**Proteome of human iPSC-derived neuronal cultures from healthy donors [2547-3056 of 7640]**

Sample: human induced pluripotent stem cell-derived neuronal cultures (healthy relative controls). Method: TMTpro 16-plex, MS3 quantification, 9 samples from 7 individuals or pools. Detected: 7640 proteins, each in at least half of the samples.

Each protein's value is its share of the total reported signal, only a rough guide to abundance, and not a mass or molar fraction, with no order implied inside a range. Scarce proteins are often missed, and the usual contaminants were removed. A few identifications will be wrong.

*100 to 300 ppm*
• ABCB7 (Iron-sulfur clusters transporter ABCB7, mitochondrial)
• ABLIM1 (Actin-binding LIM protein 1)
• ACYP1 (Acylphosphatase-1)
• ADAM10 (Disintegrin and metalloproteinase domain-containing protein 10)
• APPL1 (DCC-interacting protein 13-alpha)
• BCCIP (BRCA2 and CDKN1A-interacting protein)
• BRAP (BRCA1-associated protein)
• BRD1 (Bromodomain-containing protein 1)
• BRD2 (Bromodomain-containing protein 2)
• BRD7 (Bromodomain-containing protein 7)
• BRSK2 (Serine/threonine-protein kinase BRSK2)
• C9orf78 (Splicing factor C9orf78)
• CBX8 (Chromobox protein homolog 8)
• CCDC91 (Coiled-coil domain-containing protein 91)
• CD59 (CD59 glycoprotein)
• CD81 (CD81 antigen)
• CDK12 (Cyclin-dependent kinase 12)
• CECR2 (Chromatin remodeling regulator CECR2)
• CERT1 (Ceramide transfer protein)
• CHMP7 (Charged multivesicular body protein 7)
• CLPX (ATP-dependent clpX-like chaperone, mitochondrial)
• CLUH (Clustered mitochondria protein homolog)
• COG5 (Conserved oligomeric Golgi complex subunit 5)
• COL6A1 (Collagen alpha-1(VI) chain)
• CORO2B (Coronin-2B)
• COX5A (Cytochrome c oxidase subunit 5A, mitochondrial)
• CPSF4 (Cleavage and polyadenylation specificity factor subunit 4)
• CTBP2 (C-terminal-binding protein 2)
• CTDP1 (RNA polymerase II subunit A C-terminal domain phosphatase)
• CTDSPL2 (CTD small phosphatase-like protein 2)
• CWC15 (Spliceosome-associated protein CWC15 homolog)
• DDX39A (ATP-dependent RNA helicase DDX39A)
• DHTKD1 (2-oxoadipate dehydrogenase complex component E1)
• DIMT1 (Dimethyladenosine transferase)
• DLG1 (Disks large homolog 1)
• DRAP1 (Dr1-associated corepressor)
• DYNLL2 (Dynein light chain 2, cytoplasmic)
• EBNA1BP2 (Probable rRNA-processing protein EBP2)
• EIF2B4 (Translation initiation factor eIF2B subunit delta)
• EIF4E2 (Eukaryotic translation initiation factor 4E type 2)
• ELAVL2 (ELAV-like protein 2)
• ELMO1 (Engulfment and cell motility protein 1)
• ELOC (Elongin-C)
• EMSY (BRCA2-interacting transcriptional repressor EMSY)
• ERLIN1 (Erlin-1)
• ESF1 (ESF1 homolog)
• EXOSC7 (Exosome complex component RRP42)
• FAHD1 (Oxaloacetate tautomerase FAHD1, mitochondrial)
• FAM120A (Constitutive coactivator of PPAR-gamma-like protein 1)
• FARP1 (FERM, ARHGEF and pleckstrin domain-containing protein 1)
• FLYWCH2 (FLYWCH family member 2)
• FYTTD1 (UAP56-interacting factor)
• GGA3 (ADP-ribosylation factor-binding protein GGA3)
• GGPS1 (Geranylgeranyl pyrophosphate synthase)
• GNAZ (Guanine nucleotide-binding protein G(z) subunit alpha)
• GOLM2 (Protein GOLM2)
• GOPC (Golgi-associated PDZ and coiled-coil motif-containing protein)
• GPAA1 (GPI-anchor transamidase component GPAA1)
• GPX1 (Glutathione peroxidase 1)
• GSK3A (Glycogen synthase kinase-3 alpha)
• GTF2E1 (General transcription factor IIE subunit 1)
• GTF2E2 (Transcription initiation factor IIE subunit beta)
• HELLS (Lymphoid-specific helicase)
• HEXB (Beta-hexosaminidase subunit beta)
• HINT1 (Adenosine 5'-monophosphoramidase HINT1)
• HYPK (Huntingtin-interacting protein K)
• IFT81 (Intraflagellar transport protein 81 homolog)
• IGSF3 (Immunoglobulin superfamily member 3)
• KHDRBS2 (KH domain-containing, RNA-binding, signal transduction-associated protein 2)
• KIAA0513 (Uncharacterized protein KIAA0513)
• KIN (DNA/RNA-binding protein KIN17)
• LAMTOR2 (Ragulator complex protein LAMTOR2)
• LMAN2L (VIP36-like protein)
• LRP2 (Low-density lipoprotein receptor-related protein 2)
• MAB21L2 (Protein mab-21-like 2)
• MAD2L1 (Mitotic spindle assembly checkpoint protein MAD2A)
• MCMBP (Mini-chromosome maintenance complex-binding protein)
• MED1 (Mediator of RNA polymerase II transcription subunit 1)
• MED14 (Mediator of RNA polymerase II transcription subunit 14)
• MED16 (Mediator of RNA polymerase II transcription subunit 16)
• MFAP1 (Microfibrillar-associated protein 1)
• MGST3 (Glutathione S-transferase 3, mitochondrial)
• MLH1 (DNA mismatch repair protein Mlh1)
• MMS19 (MMS19 nucleotide excision repair protein homolog)
• MPDZ (Multiple PDZ domain protein)
• MRPL11 (Large ribosomal subunit protein uL11m)
• MRPL15 (Large ribosomal subunit protein uL15m)
• MRPL44 (Large ribosomal subunit protein mL44)
• MRPS15 (Small ribosomal subunit protein uS15m)
• MTCH1 (Mitochondrial carrier homolog 1)
• MTMR1 (Phosphatidylinositol-3-phosphate phosphatase MTMR1)
• NCAM2 (Neural cell adhesion molecule 2)
• NCAPH (Condensin complex subunit 2)
• NDUFA12 (NADH dehydrogenase [ubiquinone] 1 alpha subcomplex subunit 12)
• NFASC (Neurofascin)
• NMT2 (Glycylpeptide N-tetradecanoyltransferase 2)
• NOL6 (Nucleolar protein 6)
• NUDCD3 (NudC domain-containing protein 3)
• NUMBL (Numb-like protein)
• OARD1 (ADP-ribose glycohydrolase OARD1)
• OLFM1 (Noelin)
• PALLD (Palladin)
• PALS2 (Protein PALS2)
• PARP2 (Poly [ADP-ribose] polymerase 2)
• PCYT2 (Ethanolamine-phosphate cytidylyltransferase)
• PEX14 (Peroxisomal membrane protein PEX14)
• PGAM5 (Serine/threonine-protein phosphatase PGAM5, mitochondrial)
• PHLDB1 (Pleckstrin homology-like domain family B member 1)
• PIK3C2A (Phosphatidylinositol 4-phosphate 3-kinase C2 domain-containing subunit alpha)
• PLCH1 (1-phosphatidylinositol 4,5-bisphosphate phosphodiesterase eta-1)
• PLCL1 (Inactive phospholipase C-like protein 1)
• PLP1 (Myelin proteolipid protein)
• PML (Protein PML)
• PPIF (Peptidyl-prolyl cis-trans isomerase F, mitochondrial)
• PPP3CA (Protein phosphatase 3 catalytic subunit alpha)
• PRAF2 (PRA1 family protein 2)
• PRPF38A (Pre-mRNA-splicing factor 38A)
• PRPSAP1 (Phosphoribosyl pyrophosphate synthase-associated protein 1)
• PRR12 (Proline-rich protein 12)
• PSMB1 (Proteasome subunit beta type-1)
• PSMF1 (Proteasome inhibitor PI31 subunit)
• REPS1 (RalBP1-associated Eps domain-containing protein 1)
• RICTOR (Rapamycin-insensitive companion of mTOR)
• RINT1 (RAD50-interacting protein 1)
• RPA3 (Replication protein A 14 kDa subunit)
• RPF2 (Ribosome production factor 2 homolog)
• RPL36 (Large ribosomal subunit protein eL36)
• RPS14 (Small ribosomal subunit protein uS11)
• RPS6KA1 (Ribosomal protein S6 kinase alpha-1)
• RPTOR (Regulatory-associated protein of mTOR)
• RRS1 (Ribosome biogenesis regulatory protein homolog)
• RTF2 (Replication termination factor 2)
• SCAF11 (Protein SCAF11)
• SCG3 (Secretogranin-3)
• SETD3 (Actin-histidine N-methyltransferase)
• SIN3B (Paired amphipathic helix protein Sin3b)
• SLC1A2 (Excitatory amino acid transporter 2)
• SMG8 (Nonsense-mediated mRNA decay factor SMG8)
• SMPD4 (Sphingomyelin phosphodiesterase 4)
• SNX12 (Sorting nexin-12)
• SORT1 (Sortilin)
• SOX3 (Transcription factor SOX-3)
• SPECC1 (Cytospin-B)
• SRBD1 (S1 RNA-binding domain-containing protein 1)
• SRGAP1 (SLIT-ROBO Rho GTPase-activating protein 1)
• SSR1 (Translocon-associated protein subunit alpha)
• STMN3 (Stathmin-3)
• SUDS3 (Sin3 histone deacetylase corepressor complex component SDS3)
• SYP (Synaptophysin)
• TASOR (Protein TASOR)
• TBL3 (Transducin beta-like protein 3)
• TBRG4 (FAST kinase domain-containing protein 4)
• TMED7 (Transmembrane emp24 domain-containing protein 7)
• TOM1L2 (TOM1-like protein 2)
• TOMM34 (Mitochondrial import receptor subunit TOM34)
• TRAPPC9 (Trafficking protein particle complex subunit 9)
• TSC1 (Hamartin)
• TUBA1A (Tubulin alpha-1A chain)
• UBA5 (Ubiquitin-like modifier-activating enzyme 5)
• UBE2V2 (Ubiquitin-conjugating enzyme E2 variant 2)
• UFM1 (Ubiquitin-fold modifier 1)
• UTP4 (U3 small nucleolar RNA-associated protein 4 homolog)
• VEZF1 (Vascular endothelial zinc finger 1)
• VPS33A (Vacuolar protein sorting-associated protein 33A)
• VWA8 (von Willebrand factor A domain-containing protein 8)
• WDR77 (Methylosome protein WDR77)
• WLS (Protein wntless homolog)
• WNK3 (Serine/threonine-protein kinase WNK3)
• ZEB2 (Zinc finger E-box-binding homeobox 2)
• ZNF512B (Zinc finger protein 512B)
• ZNF608 (Zinc finger protein 608)

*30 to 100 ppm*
• ABCF3 (ATP-binding cassette sub-family F member 3)
• ABHD12 (Lysophosphatidylserine lipase ABHD12)
• ABRAXAS2 (BRISC complex subunit Abraxas 2)
• ACBD5 (Acyl-CoA-binding domain-containing protein 5)
• ACBD7 (Acyl-CoA-binding domain-containing protein 7)
• ACOX1 (Peroxisomal acyl-coenzyme A oxidase 1)
• ACOX3 (Peroxisomal acyl-coenzyme A oxidase 3)
• ACSL1 (Long-chain-fatty-acid--CoA ligase 1)
• ADD3 (Gamma-adducin)
• ADGRL2 (Adhesion G protein-coupled receptor L2)
• AFG2B (ATPase family gene 2 protein homolog B)
• AGAP3 (Arf-GAP with GTPase, ANK repeat and PH domain-containing protein 3)
• AGPAT4 (1-acyl-sn-glycerol-3-phosphate acyltransferase delta)
• AHCYL2 (Adenosylhomocysteinase 3)
• ALKBH5 (RNA demethylase ALKBH5)
• ALS2 (Alsin)
• ANKRD17 (Ankyrin repeat domain-containing protein 17)
• AP2S1 (AP-2 complex subunit sigma)
• APLP2 (Amyloid beta precursor like protein 2)
• ARL2 (ADP-ribosylation factor-like protein 2)
• ARMC10 (Armadillo repeat-containing protein 10)
• ARMH3 (Armadillo-like helical domain-containing protein 3)
• ARRB2 (Beta-arrestin-2)
• ASAP2 (Arf-GAP with SH3 domain, ANK repeat and PH domain-containing protein 2)
• ATE1 (Arginyl-tRNA--protein transferase 1)
• ATF2 (Cyclic AMP-dependent transcription factor ATF-2)
• ATG3 (Ubiquitin-like-conjugating enzyme ATG3)
• ATL2 (Atlastin-2)
• ATP1B3 (Sodium/potassium-transporting ATPase subunit beta-3)
• ATP6V1F (V-type proton ATPase subunit F)
• BACH2 (Transcription regulator protein BACH2)
• BAG3 (BAG family molecular chaperone regulator 3)
• BIRC2 (Baculoviral IAP repeat-containing protein 2)
• BNIP1 (Vesicle transport protein SEC20)
• BPGM (Bisphosphoglycerate mutase)
• BRD8 (Bromodomain-containing protein 8)
• BRMS1L (Breast cancer metastasis-suppressor 1-like protein)
• BSDC1 (BSD domain-containing protein 1)
• CACTIN (Splicing factor Cactin)
• CAMSAP3 (Calmodulin-regulated spectrin-associated protein 3)
• CAND2 (Cullin-associated NEDD8-dissociated protein 2)
• CCS (Copper chaperone for superoxide dismutase)
• CDC40 (Pre-mRNA-processing factor 17)
• CDK16 (Cyclin-dependent kinase 16)
• CDK2 (Cyclin-dependent kinase 2)
• CHD1L (Chromodomain-helicase-DNA-binding protein 1-like)
• CHMP1B (Charged multivesicular body protein 1b)
• CIP2A (Protein CIP2A)
• CLPB (Mitochondrial disaggregase)
• CLPP (ATP-dependent Clp protease proteolytic subunit, mitochondrial)
• COMMD9 (COMM domain-containing protein 9)
• COPE (Coatomer subunit epsilon)
• COPS7B (COP9 signalosome complex subunit 7b)
• COPZ1 (Coatomer subunit zeta-1)
• CPNE2 (Copine-2)
• CPOX (Oxygen-dependent coproporphyrinogen-III oxidase, mitochondrial)
• CPPED1 (Serine/threonine-protein phosphatase CPPED1)
• CRB2 (Protein crumbs homolog 2)
• CRBN (Protein cereblon)
• CSRP1 (Cysteine and glycine-rich protein 1)
• CSTF2 (Cleavage stimulation factor subunit 2)
• CTBP1 (C-terminal-binding protein 1)
• CTH (Cystathionine gamma-lyase)
• CWC27 (Spliceosome-associated protein CWC27 homolog)
• CXXC1 (CXXC-type zinc finger protein 1)
• DBR1 (Lariat debranching enzyme)
• DCK (Deoxycytidine kinase)
• DDRGK1 (DDRGK domain-containing protein 1)
• DDT (D-dopachrome decarboxylase)
• DHPS (Deoxyhypusine synthase)
• DHX8 (ATP-dependent RNA helicase DHX8)
• DNAJC2 (DnaJ homolog subfamily C member 2)
• DNMT3B (DNA (cytosine-5)-methyltransferase 3B)
• DNPEP (Aspartyl aminopeptidase)
• DPH5 (Diphthine methyl ester synthase)
• DPP9 (Dipeptidyl peptidase 9)
• ECHDC1 (Ethylmalonyl-CoA decarboxylase)
• ECI1 (Enoyl-CoA delta isomerase 1, mitochondrial)
• EDIL3 (EGF-like repeat and discoidin I-like domain-containing protein 3)
• EED (Polycomb protein EED)
• EEFSEC (Selenocysteine-specific elongation factor)
• EIF2B2 (Translation initiation factor eIF2B subunit beta)
• ELFN1 (Protein ELFN1)
• ELMOD2 (ELMO domain-containing protein 2)
• EMC8 (ER membrane protein complex subunit 8)
• EMD (Emerin)
• EPHX2 (Bifunctional epoxide hydrolase 2)
• ERCC4 (DNA repair endonuclease XPF)
• EVI5L (EVI5-like protein)
• EXOSC9 (Exosome complex component RRP45)
• FADS1 (Acyl-CoA (8-3)-desaturase)
• FAM118B (Protein FAM118B)
• FANCI (Fanconi anemia group I protein)
• FBLL1 (RNA 2'-O-methyltransferase FBLL1)
• FN3K (Fructosamine-3-kinase)
• FNBP1 (Formin-binding protein 1)
• FOCAD (Focadhesin)
• GAB1 (GRB2-associated-binding protein 1)
• GALK1 (Galactokinase)
• GCC2 (GRIP and coiled-coil domain-containing protein 2)
• GET4 (Golgi to ER traffic protein 4 homolog)
• GMIP (GEM-interacting protein)
• GMPR2 (GMP reductase 2)
• GNB2 (Guanine nucleotide-binding protein G(I)/G(S)/G(T) subunit beta-2)
• GNL2 (Nucleolar GTP-binding protein 2)
• GOLGA5 (Golgin subfamily A member 5)
• GOLIM4 (Golgi integral membrane protein 4)
• GOLPH3 (Golgi phosphoprotein 3)
• GRSF1 (G-rich sequence factor 1)
• GRWD1 (Glutamate-rich WD repeat-containing protein 1)
• H3-3A (Histone H3.3)
• HCCS (Holocytochrome c-type synthase)
• HDHD5 (Haloacid dehalogenase-like hydrolase domain-containing 5)
• HINT2 (Adenosine 5'-monophosphoramidase HINT2)
• HIRA (Protein HIRA)
• HMCES (Abasic site processing protein HMCES)
• HMGN3 (High mobility group nucleosome-binding domain-containing protein 3)
• HMGN4 (High mobility group nucleosome-binding domain-containing protein 4)
• HOMER3 (Homer protein homolog 3)
• HSPBP1 (Hsp70-binding protein 1)
• IFIT5 (Interferon-induced protein with tetratricopeptide repeats 5)
• IFT27 (Intraflagellar transport protein 27 homolog)
• IGBP1 (Immunoglobulin-binding protein 1)
• INTS4 (Integrator complex subunit 4)
• IPO11 (Importin-11)
• ISY1 (Pre-mRNA-splicing factor ISY1 homolog)
• JAM3 (Junctional adhesion molecule C)
• KAT8 (Histone acetyltransferase KAT8)
• KIF11 (Kinesin-like protein KIF11)
• KPNA6 (Importin subunit alpha-7)
• KRR1 (KRR1 small subunit processome component homolog)
• LAMTOR5 (Ragulator complex protein LAMTOR5)
• LANCL1 (Glutathione S-transferase LANCL1)
• LIG4 (DNA ligase 4)
• LIMK1 (LIM domain kinase 1)
• LRRFIP2 (Leucine-rich repeat flightless-interacting protein 2)
• LRSAM1 (E3 ubiquitin-protein ligase LRSAM1)
• LSM12 (Protein LSM12)
• MAGT1 (Dolichyl-diphosphooligosaccharide--protein glycosyltransferase subunit MAGT1)
• MAN2C1 (Alpha-mannosidase 2C1)
• MARK1 (Serine/threonine-protein kinase MARK1)
• MCCC1 (Methylcrotonoyl-CoA carboxylase subunit alpha, mitochondrial)
• MEAK7 (MTOR-associated protein MEAK7)
• METAP1 (Methionine aminopeptidase 1)
• METTL16 (RNA N(6)-adenosine-methyltransferase METTL16)
• MFGE8 (Lactadherin)
• MFN1 (Mitofusin-1)
• MGA (MAX gene-associated protein)
• MIX23 (Protein MIX23)
• MOB1B (MOB kinase activator 1B)
• MPHOSPH10 (U3 small nucleolar ribonucleoprotein protein MPP10)
• MRC2 (C-type mannose receptor 2)
• MRPL13 (Large ribosomal subunit protein uL13m)
• MRPL19 (Large ribosomal subunit protein bL19m)
• MRPL46 (Large ribosomal subunit protein mL46)
• MRPL49 (Large ribosomal subunit protein mL49)
• MRPS23 (Small ribosomal subunit protein mS23)
• MT-CO2 (Cytochrome c oxidase subunit 2)
• MTHFR (Methylenetetrahydrofolate reductase (NADPH))
• MTMR6 (Phosphatidylinositol-3,5-bisphosphate 3-phosphatase MTMR6)
• MTX2 (Metaxin-2)
• MXRA7 (Matrix-remodeling-associated protein 7)
• N4BP1 (NEDD4-binding protein 1)
• NAA10 (N-alpha-acetyltransferase 10)
• NACA (Nascent polypeptide-associated complex subunit alpha)
• NCAPG (Condensin complex subunit 3)
• NCBP2 (Nuclear cap-binding protein subunit 2)
• NCK2 (Cytoplasmic protein NCK2)
• NDC1 (Nucleoporin NDC1)
• NDC80 (Kinetochore protein NDC80 homolog)
• NDRG3 (Protein NDRG3)
• NDUFA13 (NADH dehydrogenase [ubiquinone] 1 alpha subcomplex subunit 13)
• NDUFA5 (NADH dehydrogenase [ubiquinone] 1 alpha subcomplex subunit 5)
• NDUFB10 (NADH dehydrogenase [ubiquinone] 1 beta subcomplex subunit 10)
• NDUFB7 (NADH dehydrogenase [ubiquinone] 1 beta subcomplex subunit 7)
• NDUFS5 (NADH dehydrogenase [ubiquinone] iron-sulfur protein 5)
• NDUFS8 (NADH dehydrogenase [ubiquinone] iron-sulfur protein 8, mitochondrial)
• NIBAN2 (Protein Niban 2)
• NKRF (NF-kappa-B-repressing factor)
• NOL11 (Nucleolar protein 11)
• NOSIP (Nitric oxide synthase-interacting protein)
• NT5C (5'(3')-deoxyribonucleotidase, cytosolic type)
• NT5C3A (Cytosolic 5'-nucleotidase 3A)
• OCRL (Inositol polyphosphate 5-phosphatase OCRL)
• ODR4 (Protein odr-4 homolog)
• ORC4 (Origin recognition complex subunit 4)
• OSBPL2 (Oxysterol-binding protein-related protein 2)
• OTULIN (Ubiquitin thioesterase otulin)
• P2RX3 (P2X purinoceptor 3)
• PARN (Poly(A)-specific ribonuclease PARN)
• PATZ1 (POZ-, AT hook-, and zinc finger-containing protein 1)
• PDCL3 (Phosducin-like protein 3)
• PDLIM1 (PDZ and LIM domain protein 1)
• PDPK1 (3-phosphoinositide-dependent protein kinase 1)
• PDXK (Pyridoxal kinase)
• PEX5 (Peroxisomal targeting signal 1 receptor)
• PGRMC2 (Membrane-associated progesterone receptor component 2)
• PHAX (Phosphorylated adapter RNA export protein)
• PHF21A (PHD finger protein 21A)
• PHF8 (Histone lysine demethylase PHF8)
• PHKB (Phosphorylase b kinase regulatory subunit beta)
• PIP4K2A (Phosphatidylinositol 5-phosphate 4-kinase type-2 alpha)
• PIP4K2B (Phosphatidylinositol 5-phosphate 4-kinase type-2 beta)
• PLCB4 (1-phosphatidylinositol 4,5-bisphosphate phosphodiesterase beta-4)
• PLCL2 (Inactive phospholipase C-like protein 2)
• PLEKHA6 (Pleckstrin homology domain-containing family A member 6)
• PLOD1 (Procollagen-lysine,2-oxoglutarate 5-dioxygenase 1)
• PLXNA4 (Plexin-A4)
• POFUT2 (GDP-fucose protein O-fucosyltransferase 2)
• POLD3 (DNA polymerase delta subunit 3)
• POLDIP2 (Polymerase delta-interacting protein 2)
• POLR2H (DNA-directed RNA polymerases I, II, and III subunit RPABC3)
• PPM1L (Protein phosphatase 1L)
• PPP4C (Serine/threonine-protein phosphatase 4 catalytic subunit)
• PPP4R1 (Serine/threonine-protein phosphatase 4 regulatory subunit 1)
• PPP6R2 (Serine/threonine-protein phosphatase 6 regulatory subunit 2)
• PRDX4 (Peroxiredoxin-4)
• PRKAB1 (5'-AMP-activated protein kinase subunit beta-1)
• PRPF40B (Pre-mRNA-processing factor 40 homolog B)
• PRR36 (Proline-rich protein 36)
• PRRC2B (Protein PRRC2B)
• PSMG1 (Proteasome assembly chaperone 1)
• PSMG2 (Proteasome assembly chaperone 2)
• PTPN13 (Tyrosine-protein phosphatase non-receptor type 13)
• PWP2 (Periodic tryptophan protein 2 homolog)
• PYM1 (Partner of Y14 and mago)
• RAB1B (Ras-related protein Rab-1B)
• RAB23 (Ras-related protein Rab-23)
• RAB3A (Ras-related protein Rab-3A)
• RAB5B (Ras-related protein Rab-5B)
• RABEP2 (Rab GTPase-binding effector protein 2)
• RABGGTB (Geranylgeranyl transferase type-2 subunit beta)
• RAC1 (Ras-related C3 botulinum toxin substrate 1)
• RAD23A (UV excision repair protein RAD23 homolog A)
• RAF1 (RAF proto-oncogene serine/threonine-protein kinase)
• RALA (Ras-related protein Ral-A)
• RALBP1 (RalA-binding protein 1)
• RAPGEF2 (Rap guanine nucleotide exchange factor 2)
• RB1CC1 (RB1-inducible coiled-coil protein 1)
• RBM5 (RNA-binding protein 5)
• RELCH (RAB11-binding protein RELCH)
• REPIN1 (DNA-binding protein REPIN1)
• RERE (Arginine-glutamic acid dipeptide repeats protein)
• RHOB (Rho-related GTP-binding protein RhoB)
• RIDA (2-iminobutanoate/2-iminopropanoate deaminase)
• RNF123 (E3 ubiquitin-protein ligase RNF123)
• RPS15 (Small ribosomal subunit protein uS19)
• RRM2B (Ribonucleoside-diphosphate reductase subunit M2 B)
• RSBN1L (Lysine-specific demethylase RSBN1L)
• RSRC1 (Serine/Arginine-related protein 53)
• RTN3 (Reticulon-3)
• RUSF1 (RUS family member 1)
• SAAL1 (Protein SAAL1)
• SAMD4B (Protein Smaug homolog 2)
• SBF2 (Myotubularin-related protein 13)
• SBNO1 (Protein strawberry notch homolog 1)
• SCAI (Protein SCAI)
• SCD (Stearoyl-CoA desaturase)
• SCLY (Selenocysteine lyase)
• SDR39U1 (Epimerase family protein SDR39U1)
• SF3B4 (Splicing factor 3B subunit 4)
• SIRT1 (NAD-dependent protein deacetylase sirtuin-1)
• SLC25A20 (Mitochondrial carnitine/acylcarnitine carrier protein)
• SLC25A6 (ADP/ATP translocase 3)
• SLC30A9 (Proton-coupled zinc antiporter SLC30A9, mitochondrial)
• SMC6 (Structural maintenance of chromosomes protein 6)
• SMG6 (Telomerase-binding protein EST1A)
• SMN1 (Survival motor neuron protein)
• SNRPC (U1 small nuclear ribonucleoprotein C)
• SNX27 (Sorting nexin-27)
• SNX30 (Sorting nexin-30)
• SNX9 (Sorting nexin-9)
• SPAG7 (Sperm-associated antigen 7)
• SPARC (SPARC)
• SPATS2L (SPATS2-like protein)
• SRC (Proto-oncogene tyrosine-protein kinase Src)
• SRSF6 (Serine/arginine-rich splicing factor 6)
• STAMBP (STAM-binding protein)
• STAT3 (Signal transducer and activator of transcription 3)
• STK33 (Serine/threonine-protein kinase 33)
• STMN2 (Stathmin-2)
• SUN1 (SUN domain-containing protein 1)
• SYN1 (Synapsin-1)
• TAGLN (Transgelin)
• TARS2 (Threonine--tRNA ligase, mitochondrial)
• TARS3 (Threonine--tRNA ligase 2, cytoplasmic)
• TBC1D10B (TBC1 domain family member 10B)
• TBC1D5 (TBC1 domain family member 5)
• TBCC (Tubulin-specific chaperone C)
• TBK1 (Serine/threonine-protein kinase TBK1)
• TCF25 (Ribosome quality control complex subunit TCF25)
• TDRKH (Tudor and KH domain-containing protein)
• TENM3 (Teneurin-3)
• TIGAR (Fructose-2,6-bisphosphatase TIGAR)
• TM9SF2 (Transmembrane 9 superfamily member 2)
• TMED4 (Transmembrane emp24 domain-containing protein 4)
• TMED5 (Transmembrane emp24 domain-containing protein 5)
• TMEM214 (Transmembrane protein 214)
• TMEM30A (Cell cycle control protein 50A)
• TMEM35A (Novel acetylcholine receptor chaperone)
• TMEM65 (Transmembrane protein 65)
• TNRC6B (Trinucleotide repeat-containing gene 6B protein)
• TOM1 (Target of Myb1 membrane trafficking protein)
• TOX4 (TOX high mobility group box family member 4)
• TPMT (Thiopurine S-methyltransferase)
• TPPP (Tubulin polymerization-promoting protein)
• TRAF2 (TNF receptor-associated factor 2)
• TRIM67 (Tripartite motif-containing protein 67)
• TRIP4 (Activating signal cointegrator 1)
• TSC22D3 (TSC22 domain family protein 3)
• TUSC3 (Dolichyl-diphosphooligosaccharide--protein glycosyltransferase subunit TUSC3)
• UAP1 (UDP-N-acetylhexosamine pyrophosphorylase)
• UBAP2 (Ubiquitin-associated protein 2)
• UBQLN1 (Ubiquilin-1)
• UBQLN4 (Ubiquilin-4)
• UBR1 (E3 ubiquitin-protein ligase UBR1)
• UBTD2 (Ubiquitin domain-containing protein 2)
• UBXN4 (UBX domain-containing protein 4)
• UFSP2 (Ufm1-specific protease 2)
• UHRF1 (E3 ubiquitin-protein ligase UHRF1)
• UROD (Uroporphyrinogen decarboxylase)
• UTP14A (U3 small nucleolar RNA-associated protein 14 homolog A)
• UTP15 (U3 small nucleolar RNA-associated protein 15 homolog)
• VASP (Vasodilator-stimulated phosphoprotein)
• VPS26B (Vacuolar protein sorting-associated protein 26B)
• VPS51 (Vacuolar protein sorting-associated protein 51 homolog)
• VTA1 (Vacuolar protein sorting-associated protein VTA1 homolog)
• WASF1 (Actin-binding protein WASF1)
• WDR12 (Ribosome biogenesis protein WDR12)
• WDR43 (WD repeat-containing protein 43)
• XPO4 (Exportin-4)
• YES1 (Tyrosine-protein kinase Yes)
• YME1L1 (ATP-dependent zinc metalloprotease YME1L1)
• ZBTB16 (Zinc finger and BTB domain-containing protein 16)
• ZMAT2 (Zinc finger matrin-type protein 2)
• ZNF207 (BUB3-interacting and GLEBS motif-containing protein ZNF207)
• ZNF24 (Zinc finger protein 24)
• ZNF326 (DBIRD complex subunit ZNF326)
• ZNF644 (Zinc finger protein 644)